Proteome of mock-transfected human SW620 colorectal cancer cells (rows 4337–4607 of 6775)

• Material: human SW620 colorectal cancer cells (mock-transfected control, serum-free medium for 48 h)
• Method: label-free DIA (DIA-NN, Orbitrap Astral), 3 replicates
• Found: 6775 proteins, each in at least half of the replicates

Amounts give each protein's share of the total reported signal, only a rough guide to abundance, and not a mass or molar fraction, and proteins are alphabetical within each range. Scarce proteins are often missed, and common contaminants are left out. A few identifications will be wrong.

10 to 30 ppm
Long-chain-fatty-acid--CoA ligase 5 (ACSL5); tRNA-specific adenosine deaminase 1 (ADAT1); Adipose-secreted signaling protein (ADISSP); Protein argonaute-1 (AGO1); Androgen-induced gene 1 protein (AIG1); Delta-aminolevulinic acid dehydratase (ALAD); Dol-P-Man:Man(5)GlcNAc(2)-PP-Dol alpha-1,3-mannosyltransferase (ALG3); Alpha-ketoglutarate-dependent dioxygenase alkB homolog 3 (ALKBH3); Anaphase-promoting complex subunit 4 (ANAPC4); Ankyrin repeat and MYND domain-containing protein 2 (ANKMY2).
Anoctamin-6 (ANO6); AP-4 complex subunit mu-1 (AP4M1); DNA-(apurinic or apyrimidinic site) endonuclease 2 (APEX2); DNA dC->dU-editing enzyme APOBEC-3B (APOBEC3B); Rho GTPase-activating protein 27 (ARHGAP27); Rho GTPase-activating protein 35 (ARHGAP35); Rho guanine nucleotide exchange factor 18 (ARHGEF18); Histone chaperone ASF1B (ASF1B); ATP synthase mitochondrial F1 complex assembly factor 2 (ATPAF2); Serine/threonine-protein kinase ATR (ATR).
Breakpoint cluster region protein (BCR); Bromodomain-containing protein 3 (BRD3); Peregrin (BRPF1); Caspase activity and apoptosis inhibitor 1 (CAAP1); Calcium/calmodulin-dependent protein kinase kinase 2 (CAMKK2); Calmodulin-regulated spectrin-associated protein 2 (CAMSAP2); Calpain-7 (CAPN7); E3 SUMO-protein ligase CBX4 (CBX4); Cyclin-D1-binding protein 1 (CCNDBP1); Cyclin-dependent kinase 12 (CDK12).
Cyclin-dependent kinase 13 (CDK13); Mitochondrial tRNA methylthiotransferase CDK5RAP1 (CDK5RAP1); Centromere protein S (CENPS); Centrosomal protein of 131 kDa (CEP131); Chloride channel CLIC-like protein 1 (CLCC1); CCR4-NOT transcription complex subunit 7 (CNOT7); COMM domain-containing protein 1 (COMMD1); COMM domain-containing protein 2 (COMMD2); COMM domain-containing protein 7 (COMMD7); Catechol O-methyltransferase domain-containing protein 1 (COMTD1).
Capping protein-inhibiting regulator of actin dynamics (CRACD); RNA polymerase II subunit A C-terminal domain phosphatase (CTDP1); Cytoplasmic tRNA 2-thiolation protein 2 (CTU2); Pre-mRNA-splicing factor CWC25 homolog (CWC25); Dystroglycan 1 (DAG1); Death-associated protein 1 (DAP); Death-associated protein kinase 3 (DAPK3); DDB1- and CUL4-associated factor 7 (DCAF7); DDB1- and CUL4-associated factor 8 (DCAF8); Putative hydrolase DDAH2 (DDAH2).
Deoxyribose-phosphate aldolase (DERA); 2-oxoadipate dehydrogenase complex component E1 (DHTKD1); ATP synthase subunit s, mitochondrial (DMAC2L); Dynein axonemal heavy chain 6 (DNAH6); DnaJ homolog subfamily C member 1 (DNAJC1); Dedicator of cytokinesis protein 1 (DOCK1); Dedicator of cytokinesis protein 5 (DOCK5); Dedicator of cytokinesis protein 9 (DOCK9); Protein DOP1B (DOP1B); Histone-lysine N-methyltransferase EHMT1 (EHMT1).
Histone-lysine N-methyltransferase EHMT2 (EHMT2); ELAV-like protein 2 (ELAVL2); RNA polymerase II elongation factor ELL (ELL); Elongin-A (ELOA); Elongator complex protein 5 (ELP5); Elongator complex protein 6 (ELP6); ER membrane protein complex subunit 4 (EMC4); BRCA2-interacting transcriptional repressor EMSY (EMSY); Histone acetyltransferase p300 (EP300); Ephrin type-B receptor 2 (EPHB2).
Epsin-1 (EPN1); Exocyst complex component 6B (EXOC6B); Fanconi anemia group B protein (FANCB); F-box only protein 4 (FBXO4); L-fucose kinase (FCSK); Peptidyl-prolyl cis-trans isomerase FKBP14 (FKBP14); Peptidyl-prolyl cis-trans isomerase FKBP8 (FKBP8); Formin-like protein 2 (FMNL2); Formin-binding protein 1 (FNBP1); Folylpolyglutamate synthase, mitochondrial (FPGS).
FERM domain-containing protein 8 (FRMD8); 40S small subunit processome assembly factor 1 (FSAF1); Tyrosine-protein kinase Fyn (FYN); Large ribosomal subunit protein mL64 (GADD45GIP1); Galactose mutarotase (GALM); Transcriptional repressor p66-beta (GATAD2B); Glutaryl-CoA dehydrogenase, mitochondrial (GCDH); Golgi pH regulator A (GPR89A/GPR89B); Growth factor receptor-bound protein 7 (GRB7); Transcription initiation factor IIE subunit beta (GTF2E2).
General transcription factor IIH subunit 4 (GTF2H4); Very-long-chain (3R)-3-hydroxyacyl-CoA dehydratase 2 (HACD2); Haloacid dehalogenase-like hydrolase domain-containing protein 2 (HDHD2); Heme-binding protein 2 (HEBP2); 3-hydroxyisobutyrate dehydrogenase, mitochondrial (HIBADH); Hepatocyte nuclear factor 4-alpha (HNF4A); 3-keto-steroid reductase/17-beta-hydroxysteroid dehydrogenase 7 (HSD17B7); Immediate early response 3-interacting protein 1 (IER3IP1); Insulin-like growth factor 1 receptor (IGF1R); Inositol monophosphatase 2 (IMPA2).
Protein IMPACT (IMPACT); Integrator complex subunit 12 (INTS12); Integrator complex subunit 15 (INTS15); Integrator complex subunit 2 (INTS2); Iron-sulfur cluster assembly 1 homolog, mitochondrial (ISCA1); Integrin alpha-V (ITGAV); KN motif and ankyrin repeat domain-containing protein 1 (KANK1); Katanin p80 WD40 repeat-containing subunit B1 (KATNB1); Keratinocyte-associated transmembrane protein 2 (KCT2); Histone-lysine N-methyltransferase 2A (KMT2A).
Protein KRI1 homolog (KRI1); Kynurenine--oxoglutarate transaminase 1 (KYAT1); Laminin subunit beta-1 (LAMB1); Low-density lipoprotein receptor-related protein 6 (LRP6); Leucine-rich repeat and WD repeat-containing protein 1 (LRWD1); Lumican (LUM); MAP kinase-activating death domain protein (MADD); Mucosa-associated lymphoid tissue lymphoma translocation protein 1 (MALT1); Target of rapamycin complex 2 subunit MAPKAP1 (MAPKAP1); Mediator of RNA polymerase II transcription subunit 4 (MED4).
Mediator of RNA polymerase II transcription subunit 8 (MED8); N(6)-adenosine-methyltransferase non-catalytic subunit METTL14 (METTL14); Protein-L-histidine N-pros-methyltransferase (METTL9); Melanoma inhibitory activity protein 2 (MIA2); Calcium uptake protein 2, mitochondrial (MICU2); Mesoderm induction early response protein 1 (MIER1); DNA mismatch repair protein Mlh1 (MLH1); ER membrane protein complex subunit 5 (MMGT1); Multiple myeloma tumor-associated protein 2 (MMTAG2); Large ribosomal subunit protein bL12m (MRPL12).
Large ribosomal subunit protein uL23m (MRPL23); Large ribosomal subunit protein bL27m (MRPL27); Metastasis-associated protein MTA3 (MTA3); Mitochondrial amidoxime reducing component 2 (MTARC2); Myotubularin (MTM1); Diphosphomevalonate decarboxylase (MVD); Unconventional myosin-Vc (MYO5C); N-alpha-acetyltransferase 16, NatA auxiliary subunit (NAA16); N-alpha-acetyltransferase 40 (NAA40); Alpha-N-acetylgalactosaminidase (NAGA).
Probable N-acetyltransferase 14 (NAT14); NCK-interacting protein with SH3 domain (NCKIPSD); Kinetochore protein NDC80 homolog (NDC80); NADH dehydrogenase [ubiquinone] 1 beta subcomplex subunit 1 (NDUFB1); Protein NEDD1 (NEDD1); NFATC2-interacting protein (NFATC2IP); Nuclear factor NF-kappa-B p100 subunit (NFKB2); Nuclear factor related to kappa-B-binding protein (NFRKB); NHS-like protein 1 (NHSL1); Nischarin (NISCH).
NLR family member X1 (NLRX1); Nucleoside diphosphate kinase homolog 7 (NME7); FMR1-interacting protein NUFIP1 (NUFIP1); Numb-like protein (NUMBL); Obscurin-like protein 1 (OBSL1); ATPase PAAT (PAAT); Protein mono-ADP-ribosyltransferase PARP14 (PARP14); PAX-interacting protein 1 (PAXIP1); Programmed cell death protein 4 (PDCD4); High affinity cAMP-specific and IBMX-insensitive 3',5'-cyclic phosphodiesterase 8B (PDE8B).
All trans-polyprenyl-diphosphate synthase PDSS2 (PDSS2); PDZ domain-containing protein 8 (PDZD8); Peroxisomal membrane protein PEX16 (PEX16); Phosphatase and actin regulator 4 (PHACTR4); Pleckstrin homology-like domain family A member 2 (PHLDA2); Pleckstrin homology-like domain family B member 1 (PHLDB1); PIH1 domain-containing protein 1 (PIH1D1); Type 2 phosphatidylinositol 4,5-bisphosphate 4-phosphatase (PIP4P2); Phospholipase B-like 1 (PLBD1); Probable thioesterase PNKD (PNKD).
Podocalyxin (PODXL); DNA polymerase subunit gamma-2 (POLG2); DNA-directed RNA polymerases I, II, and III subunit RPABC5 (POLR2L); DNA-directed RNA polymerase III subunit RPC4 (POLR3D); Protein O-mannose kinase (POMK); Serine/threonine-protein phosphatase 4 regulatory subunit 1 (PPP4R1); 5'-AMP-activated protein kinase catalytic subunit alpha-2 (PRKAA2); cAMP-dependent protein kinase catalytic subunit beta (PRKACB); Prominin-1 (PROM1); Prospero homeobox protein 1 (PROX1).
Pre-mRNA-splicing factor 18 (PRPF18); Phosphoribosyl pyrophosphate synthase-associated protein 1 (PRPSAP1); Exopolyphosphatase PRUNE1 (PRUNE1); Phosphatidylinositol 3,4,5-trisphosphate 3-phosphatase and dual-specificity protein phosphatase PTEN (PTEN); Receptor-type tyrosine-protein phosphatase kappa (PTPRK); Pseudouridylate synthase PUS7L (PUS7L); Peroxisomal membrane protein 2 (PXMP2); Ras-related protein Rab-27A (RAB27A); DNA repair and recombination protein RAD54B (RAD54B); Ras-related protein Ral-A (RALA).
Ras-associated and pleckstrin homology domains-containing protein 1 (RAPH1); Ras association domain-containing protein 7 (RASSF7); RNA binding protein fox-1 homolog 2 (RBFOX2); Putative RNA-binding protein 15B (RBM15B); Transcription factor RFX3 (RFX3); Regulator of G-protein signaling 19 (RGS19); RAB7A-interacting MON1-CCZ1 complex subunit 1 (RIMOC1); E3 ubiquitin-protein transferase RMND5A (RMND5A); E3 ubiquitin-protein ligase RNF220 (RNF220); Ribonuclease P protein subunit p25-like protein (RPP25L).
Ribonucleoside-diphosphate reductase subunit M2 B (RRM2B); Runt-related transcription factor 1 (RUNX1); Retinoic acid receptor RXR-beta (RXRB); Sacsin (SACS); Suppressor APC domain-containing protein 2 (SAPCD2); Spindle assembly abnormal protein 6 homolog (SASS6); SR-related and CTD-associated factor 8 (SCAF8); Protein adenylyltransferase SelO, mitochondrial (SELENOO); Histone-lysine N-methyltransferase SETD1A (SETD1A); Sphingosine-1-phosphate phosphatase 1 (SGPP1).
SH3 and PX domain-containing protein 2B (SH3PXD2B); E3 ubiquitin-protein ligase SHPRH (SHPRH); NAD-dependent protein deacetylase sirtuin-3, mitochondrial (SIRT3); Ski-like protein (SKIL); Peroxisomal membrane protein PMP34 (SLC25A17); Zinc transporter ZIP10 (SLC39A10); Y+L amino acid transporter 2 (SLC7A6); Solute carrier organic anion transporter family member 4A1 (SLCO4A1); Sarcolemmal membrane-associated protein (SLMAP); SWI/SNF-related matrix-associated actin-dependent regulator of chromatin subfamily A member 2 (SMARCA2).
Nonsense-mediated mRNA decay factor SMG7 (SMG7); Synaptosomal-associated protein 23 (SNAP23); Small nuclear ribonucleoprotein F (SNRPF); Sorbin and SH3 domain-containing protein 2 (SORBS2); Nuclear autoantigen Sp-100 (SP100); Msx2-interacting protein (SPEN); Protein sprouty homolog 4 (SPRY4); Suppressor of tumorigenicity 7 protein (ST7); Signal transducing adapter molecule 2 (STAM2); Signal transducer and activator of transcription 6 (STAT6).
SCL-interrupting locus protein (STIL); Serine/threonine-protein kinase 38 (STK38); Syntaxin-18 (STX18); Syntaxin-6 (STX6); Transcription initiation factor TFIID subunit 10 (TAF10); Transcription initiation factor TFIID subunit 6 (TAF6); Transcription initiation factor TFIID subunit 7 (TAF7); Serine/threonine-protein kinase TAO1 (TAOK1); TBC domain-containing protein kinase-like protein (TBCK); Tudor domain-containing protein 7 (TDRD7).
Testis-expressed protein 30 (TEX30); Transcription factor AP-4 (TFAP4); Complex I assembly factor TIMMDC1, mitochondrial (TIMMDC1); Tumor necrosis factor receptor superfamily member 10B (TNFRSF10B); TOM1-like protein 2 (TOM1L2); Tripeptidyl-peptidase 1 (TPP1); E3 ubiquitin-protein ligase TRIM65 (TRIM65); tRNA dimethylallyltransferase (TRIT1); Multifunctional methyltransferase subunit TRM112-like protein (TRMT112); Testis-specific Y-encoded-like protein 1 (TSPYL1).
18S rRNA aminocarboxypropyltransferase (TSR3); Tubulin beta-2A chain (TUBB2A); Terminal uridylyltransferase 4 (TUT4); Ubiquitin-associated domain-containing protein 1 (UBAC1); Ubiquilin-2 (UBQLN2); Ubiquitin carboxyl-terminal hydrolase isozyme L3 (UCHL3); Up-regulator of cell proliferation (URGCP); Ubiquitin carboxyl-terminal hydrolase 1 (USP1); Ubiquitin carboxyl-terminal hydrolase 19 (USP19); rRNA-processing protein UTP23 homolog (UTP23).
Vacuolar protein sorting-associated protein 8 homolog (VPS8); WD repeat and FYVE domain-containing protein 1 (WDFY1); WD repeat-containing protein 13 (WDR13); WD repeat-containing protein 41 (WDR41); tRNA (34-2'-O)-methyltransferase regulator WDR6 (WDR6); Integrator complex assembly factor WDR73 (WDR73); Xylulose kinase (XYLB); YTH domain-containing protein 1 (YTHDC1); Protein archease (ZBTB8OS); Box C/D snoRNA protein 1 (ZNHIT6).
Protein zwilch homolog (ZWILCH).